**Human dermal interstitial fluid sampled ex vivo from abdominal skin at minimal pressure (1 to 214 of 1285)**

Interstitial fluid was drawn from frozen-thawed human abdominal skin with a microneedle device. The needles puncture the skin, and applied pressure drives the fluid out into a collection gauze. In this control almost no pressure was applied (0.9 kPa, the weight of an insert) over a 5-minute collection. The fluid was extracted from the gauze into buffer without centrifugation.

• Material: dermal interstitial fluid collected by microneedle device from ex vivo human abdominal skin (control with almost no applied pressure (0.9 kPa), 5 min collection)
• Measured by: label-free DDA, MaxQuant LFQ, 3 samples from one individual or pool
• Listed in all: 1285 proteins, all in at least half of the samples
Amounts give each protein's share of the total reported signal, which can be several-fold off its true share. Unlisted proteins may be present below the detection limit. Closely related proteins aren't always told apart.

• ALB, Albumin; 19%
• IGHG1, Immunoglobulin gamma-1 heavy chain; 11%
• P0DOX7, Immunoglobulin kappa light chain; 4.4%
• IGLC3/IGLC2, Immunoglobulin lambda constant 3; 4.1%
• IGKC, Immunoglobulin kappa constant; 3.4%
• ACTB, Actin, cytoplasmic 1; 2.5%
• SPTAN1, Spectrin alpha chain, non-erythrocytic 1; 2.2%
• GAPDH, Glyceraldehyde-3-phosphate dehydrogenase; 1.7%
• IGHA1, Immunoglobulin heavy constant alpha 1; 1.5%
• ORM1, Alpha-1-acid glycoprotein 1; 1.3%
• TPI1, Triosephosphate isomerase; 1.2%
• SFN, 14-3-3 protein sigma; 1.1%
• S100A6, Protein S100-A6; 1%
• GNAI2, Guanine nucleotide-binding protein G(i) subunit alpha-2; 1%
• SERPINA1, Alpha-1-antitrypsin; 0.97%
• VIM, Vimentin; 0.95%
• IGLL5/IGLC1, Immunoglobulin lambda-1 light chain; 0.68%
• MIF, Macrophage migration inhibitory factor; 0.66%
• GSTP1, Glutathione S-transferase P; 0.64%
• ENO1, Alpha-enolase; 0.63%
• IGHG3, Immunoglobulin heavy constant gamma 3; 0.59%
• TF, Serotransferrin; 0.57%
• PPIA, Peptidyl-prolyl cis-trans isomerase A; 0.54%
• PKM, Pyruvate kinase PKM; 0.52%
• ADH1B/ADH1A, All-trans-retinol dehydrogenase [NAD(+)] ADH1B; 0.51%
• PGK1, Phosphoglycerate kinase 1; 0.51%
• CALM3/CALM2/CALM1, Calmodulin-3; 0.5%
• IGHG4, Immunoglobulin heavy constant gamma 4; 0.46%
• PFN1, Profilin-1; 0.44%
• LDHA, L-lactate dehydrogenase A chain; 0.43%
• H1-2, Histone H1.2; 0.42%
• IGKV3-20, Immunoglobulin kappa variable 3-20; 0.4%
• PEBP1, Phosphatidylethanolamine-binding protein 1; 0.39%
• SOD1, Superoxide dismutase [Cu-Zn]; 0.39%
• AIF1, Allograft inflammatory factor 1; 0.34%
• APOA1, Apolipoprotein A-I; 0.32%
• MT1M/MT1X/MT1E/…, Metallothionein-1M; 0.31%
• YWHAZ, 14-3-3 protein zeta/delta; 0.3%
• IGKV2-30/IGKV2D-30, Immunoglobulin kappa variable 2-30; 0.29%
• CFL1, Cofilin-1; 0.29%
• ACTBL2, Beta-actin-like protein 2; 0.28%
• P0DOX2, Immunoglobulin alpha-2 heavy chain; 0.24%
• PGAM1, Phosphoglycerate mutase 1; 0.24%
• SERPING1, Plasma protease C1 inhibitor; 0.24%
• TUBA1B, Tubulin alpha-1B chain; 0.23%
• PTMA, Prothymosin alpha; 0.23%
• DCN, Decorin; 0.23%
• MYH9, Myosin-9; 0.22%
• IGLV3-21, Immunoglobulin lambda variable 3-21; 0.22%
• UBA52/RPS27A/UBB/…, Ubiquitin-ribosomal protein eL40 fusion protein; 0.21%
• PARK7, Parkinson disease protein 7; 0.21%
• TALDO1, Transaldolase; 0.2%
• TPM4, Tropomyosin alpha-4 chain; 0.2%
• TPSAB1/TPSB2, Tryptase alpha/beta-1; 0.2%
• ADH5, Alcohol dehydrogenase class-3; 0.2%
• GC, Vitamin D-binding protein; 0.2%
• AZGP1, Zinc-alpha-2-glycoprotein; 0.2%
• ADH1C, Alcohol dehydrogenase 1C; 0.19%
• ORM2, Alpha-1-acid glycoprotein 2; 0.19%
• ALDOA, Fructose-bisphosphate aldolase A; 0.19%
• IGKV3-15/IGKV3D-15, Immunoglobulin kappa variable 3-15; 0.19%
• TTN, Titin; 0.18%
• B2M, Beta-2-microglobulin; 0.18%
• GSR, Glutathione reductase, mitochondrial; 0.17%
• YWHAE, 14-3-3 protein epsilon; 0.17%
• PRDX1, Peroxiredoxin-1; 0.17%
• PRDX5, Peroxiredoxin-5, mitochondrial; 0.17%
• IGKV3-11/IGKV3D-11, Immunoglobulin kappa variable 3-11; 0.16%
• TXN, Thioredoxin; 0.16%
• SOD2, Superoxide dismutase [Mn], mitochondrial; 0.15%
• FLG, Filaggrin; 0.15%
• TKT, Transketolase; 0.15%
• HPX, Hemopexin; 0.14%
• GSN, Gelsolin; 0.14%
• A2M, Alpha-2-macroglobulin; 0.14%
• FGG, Fibrinogen gamma chain; 0.14%
• TAGLN2, Transgelin-2; 0.14%
• MDH1, Malate dehydrogenase, cytoplasmic; 0.14%
• AMBP, Protein AMBP; 0.14%
• FSCN1, Fascin; 0.13%
• P4HB, Protein disulfide-isomerase; 0.13%
• YWHAB, 14-3-3 protein beta/alpha; 0.13%
• HNRNPA2B1, Heterogeneous nuclear ribonucleoproteins A2/B1; 0.13%
• MDH2, Malate dehydrogenase, mitochondrial; 0.13%
• IGLV3-25, Immunoglobulin lambda variable 3-25; 0.13%
• ANXA2/ANXA2P2, Annexin A2; 0.13%
• EEF1A1/EEF1A1P5, Elongation factor 1-alpha 1; 0.13%
• C3, Complement C3; 0.12%
• F13A1, Coagulation factor XIII A chain; 0.12%
• S100A7, Protein S100-A7; 0.12%
• IGHM, Immunoglobulin heavy constant mu; 0.12%
• GPI, Glucose-6-phosphate isomerase; 0.12%
• GPNMB, Transmembrane glycoprotein NMB; 0.12%
• HYOU1, Hypoxia up-regulated protein 1; 0.12%
• DPYSL2, Dihydropyrimidinase-related protein 2; 0.12%
• IGHV1-69/IGHV1-69D, Immunoglobulin heavy variable 1-69; 0.11%
• FABP5, Fatty acid-binding protein 5; 0.11%
• CTSB, Cathepsin B; 0.11%
• ARHGDIA, Rho GDP-dissociation inhibitor 1; 0.11%
• YWHAG, 14-3-3 protein gamma; 0.11%
• LCP1, Plastin-2; 0.11%
• H1-5, Histone H1.5; 0.11%
• ALDOC, Fructose-bisphosphate aldolase C; 0.11%
• IGHG2, Immunoglobulin heavy constant gamma 2; 0.11%
• DBI, Acyl-CoA-binding protein; 0.11%
• AHSG, Alpha-2-HS-glycoprotein; 0.11%
• FGB, Fibrinogen beta chain; 0.11%
• AHNAK, Neuroblast differentiation-associated protein AHNAK; 0.11%
• CLIC1, Chloride intracellular channel protein 1; 0.11%
• CFD, Complement factor D; 0.1%
• FTL, Ferritin light chain; 0.1%
• HSPA1B/HSPA1A, Heat shock 70 kDa protein 1B; 0.1%
• RPLP2, Large ribosomal subunit protein P2; 0.097%
• SERPINA3, Alpha-1-antichymotrypsin; 0.097%
• AKR1B1, Aldo-keto reductase family 1 member B1; 0.097%
• TMSB4X, Thymosin beta-4; 0.096%
• AGT, Angiotensinogen; 0.095%
• MSN, Moesin; 0.092%
• S100A4, Protein S100-A4; 0.092%
• COL1A1, Collagen alpha-1(I) chain; 0.091%
• CSTB, Cystatin-B; 0.091%
• PRDX6, Peroxiredoxin-6; 0.09%
• LUM, Lumican; 0.09%
• NME2/NME2P1, Nucleoside diphosphate kinase B; 0.09%
• FGA, Fibrinogen alpha chain; 0.089%
• CALR, Calreticulin; 0.089%
• CFH, Complement factor H; 0.089%
• CCDC18, Coiled-coil domain-containing protein 18; 0.087%
• CBR1, Carbonyl reductase [NADPH] 1; 0.086%
• PSAP, Prosaposin; 0.084%
• ACTN4, Alpha-actinin-4; 0.083%
• NAMPT, Nicotinamide phosphoribosyltransferase; 0.083%
• ALDH3A1, Aldehyde dehydrogenase, dimeric NADP-preferring; 0.083%
• HSP90AA1, Heat shock protein HSP 90-alpha; 0.081%
• SH3BGRL, Adapter SH3BGRL; 0.081%
• CRP, C-reactive protein; 0.078%
• HSPB1, Heat shock protein beta-1; 0.078%
• CTSD, Cathepsin D; 0.078%
• CTSA, Lysosomal protective protein; 0.077%
• EIF5A/EIF5AL1, Eukaryotic translation initiation factor 5A-1; 0.077%
• IGLV1-47, Immunoglobulin lambda variable 1-47; 0.076%
• MYL6, Myosin light polypeptide 6; 0.075%
• ARHGDIB, Rho GDP-dissociation inhibitor 2; 0.075%
• SH3BGRL3, SH3 domain-binding glutamic acid-rich-like protein 3; 0.075%
• ACTC1/ACTA1, Actin, alpha cardiac muscle 1; 0.075%
• AKR1A1, Aldo-keto reductase family 1 member A1; 0.074%
• WDR1, WD repeat-containing protein 1; 0.072%
• HSPA8, Heat shock cognate 71 kDa protein; 0.072%
• LRG1, Leucine-rich alpha-2-glycoprotein; 0.071%
• PEPD, Xaa-Pro dipeptidase; 0.071%
• RNH1, Ribonuclease inhibitor; 0.071%
• ALDH1A1, Aldehyde dehydrogenase 1A1; 0.07%
• CAP1, Adenylyl cyclase-associated protein 1; 0.07%
• NPC2, NPC intracellular cholesterol transporter 2; 0.07%
• CASP14, Caspase-14; 0.069%
• TAGLN, Transgelin; 0.068%
• H1-0, Histone H1.0; 0.068%
• TUBB, Tubulin beta chain; 0.068%
• IGHV3-30/IGHV3-30-5, Immunoglobulin heavy variable 3-30; 0.067%
• SOD3, Extracellular superoxide dismutase [Cu-Zn]; 0.066%
• PDIA3, Protein disulfide-isomerase A3; 0.066%
• BLVRB, Flavin reductase (NADPH); 0.064%
• SET, Protein SET; 0.063%
• KRT1, Keratin, type II cytoskeletal 1; 0.063%
• CA2, Carbonic anhydrase 2; 0.063%
• FKBP1A/FKBP1C, Peptidyl-prolyl cis-trans isomerase FKBP1A; 0.063%
• CP, Ceruloplasmin; 0.062%
• APOH, Beta-2-glycoprotein 1; 0.062%
• HNRNPK, Heterogeneous nuclear ribonucleoprotein K; 0.062%
• BLMH, Bleomycin hydrolase; 0.061%
• HSP90B1, Endoplasmin; 0.06%
• LAP3, Cytosol aminopeptidase; 0.059%
• ALDH9A1, 4-trimethylaminobutyraldehyde dehydrogenase; 0.058%
• APOA2, Apolipoprotein A-II; 0.058%
• C1QBP, Complement component 1 Q subcomponent-binding protein, mitochondrial; 0.058%
• S100A11, Protein S100-A11; 0.057%
• SERPINF1, Pigment epithelium-derived factor; 0.057%
• KRT10, Keratin, type I cytoskeletal 10; 0.057%
• S100A8, Protein S100-A8; 0.057%
• IGKV4-1, Immunoglobulin kappa variable 4-1; 0.057%
• IGHV3-15, Immunoglobulin heavy variable 3-15; 0.056%
• GRN, Progranulin; 0.056%
• YWHAQ, 14-3-3 protein theta; 0.056%
• NUTF2, Nuclear transport factor 2; 0.056%
• CYCS, Cytochrome c; 0.055%
• IGHV4-59/IGHV4-38-2/IGHV4-30-4/…, Immunoglobulin heavy variable 4-59; 0.055%
• VCL, Vinculin; 0.054%
• GLOD4, Glyoxalase domain-containing protein 4; 0.053%
• RACK1, Small ribosomal subunit protein RACK1; 0.053%
• ACTR3, Actin-related protein 3; 0.053%
• GLUD1/GLUD2, Glutamate dehydrogenase 1, mitochondrial; 0.053%
• ESD, S-formylglutathione hydrolase; 0.053%
• LGALS1, Galectin-1; 0.053%
• CD44, CD44 antigen; 0.052%
• GDI2, Rab GDP dissociation inhibitor beta; 0.052%
• CFB, Complement factor B; 0.05%
• IDH1, Isocitrate dehydrogenase [NADP] cytoplasmic; 0.05%
• HSPE1, 10 kDa heat shock protein, mitochondrial; 0.05%
• SUMO2, Small ubiquitin-related modifier 2; 0.05%
• LDHB, L-lactate dehydrogenase B chain; 0.05%
• PGLS, 6-phosphogluconolactonase; 0.05%
• PRDX3, Thioredoxin-dependent peroxide reductase, mitochondrial; 0.049%
• CAPZB, F-actin-capping protein subunit beta; 0.049%
• RAN, GTP-binding nuclear protein Ran; 0.048%
• PPP1R12A, Protein phosphatase 1 regulatory subunit 12A; 0.048%
• RBP4, Retinol-binding protein 4; 0.048%
• SERPINB5, Serpin B5; 0.047%
• GSTM1, Glutathione S-transferase Mu 1; 0.047%
• IGHV3-7/IGHV3-48/IGHV3-11/…, Immunoglobulin heavy variable 3-7; 0.047%
• TPM3, Tropomyosin alpha-3 chain; 0.047%
• IGHV3-43D/IGHV3-9, Immunoglobulin heavy variable 3-43D; 0.046%
• CPA3, Mast cell carboxypeptidase A; 0.046%
• IQGAP1, Ras GTPase-activating-like protein IQGAP1; 0.045%
• GRHPR, Glyoxylate reductase/hydroxypyruvate reductase; 0.045%

Albumin and immunoglobulins lead, as expected for a plasma filtrate. Cytoplasmic proteins such as actin, GAPDH, triosephosphate isomerase and 14-3-3 sigma also rank high, likely released from skin cells broken by freezing and puncture. The three replicates are collections from a single donor's skin.